Title: Sept5 Septin in Rattus norvegicus

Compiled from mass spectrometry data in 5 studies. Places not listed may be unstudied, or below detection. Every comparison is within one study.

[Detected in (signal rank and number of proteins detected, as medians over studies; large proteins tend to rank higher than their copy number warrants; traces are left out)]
• visual cortex  #57 of 1900 (1 study)
• neurointermediate lobe of pituitary  #740 of 7400 (2 studies, 680 to 790)
• spermatids  #1900 of 4200 (1 study)
• spermatocytes  #2000 of 4300 (1 study)

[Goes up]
• 7-day myotubes vs undifferentiated myoblasts — membrane-enriched fraction of rat L6 myoblast cell line differentiated into myotubes — 1.4-fold (n=3)